**Sus scrofa TFPI2 (Tissue factor pathway inhibitor)**

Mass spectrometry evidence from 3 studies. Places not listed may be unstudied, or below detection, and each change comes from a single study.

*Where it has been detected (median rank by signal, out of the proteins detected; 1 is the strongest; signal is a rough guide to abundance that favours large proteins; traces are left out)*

  pituitary gland: #1200 of 6400 (1 study)
  blood plasma: #660 of 1000 (1 study)
  pancreas: #4300 of 6900 (1 study)